**Zmynd10, Zinc finger MYND domain-containing protein 10, Mus musculus [Q99ML0]**

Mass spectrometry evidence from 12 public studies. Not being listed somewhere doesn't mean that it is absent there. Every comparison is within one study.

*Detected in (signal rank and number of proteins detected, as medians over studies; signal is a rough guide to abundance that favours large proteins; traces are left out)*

round spermatids; rank 730 of 6100 (2 studies, 540 to 920)
testis; rank 1400 of 5200 (7 studies, 740 to 7100)
brain endothelial cells; rank 4200 of 7200 (1 study)

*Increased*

oocytes isolated from mouse ovaries | postnatal day 15 vs day 10 | 2.1× (n=6)
sorted male germ cells from mouse testis | early pachytene vs zygotene spermatocytes | 35× (n=3)

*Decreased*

testis of 11-month-old male mice | human aromatase overexpression (AROM+) vs wild type | 2.8× (n=3)
testes of adult mice | Mov10l1 conditional knockout vs littermate control | 1.5× (n=5)
testis of six-week-old male C57 mice | NHWD870 (4 mg/kg, 3 weeks) vs untreated | 1.4× (n=3)